## SPTLC3 (Serine palmitoyltransferase long chain base subunit 3) in Chlorocebus sabaeus [A0A0D9RHA9]

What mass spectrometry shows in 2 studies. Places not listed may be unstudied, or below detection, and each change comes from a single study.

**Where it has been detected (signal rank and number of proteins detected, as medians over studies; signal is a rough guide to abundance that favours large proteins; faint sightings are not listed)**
- Vero E6 cells — #2600 of 6100 (1 study)
- Vero E6 cells (Chlorocebus sabaeus with Severe acute respiratory syndrome coronavirus 2) — #3200 of 5300 (2 studies, 3000 to 3500)

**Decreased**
- Vero E6 African green monkey kidney cells; SARS-CoV-2 infection (24 h) vs mock: 1.4x (n=3)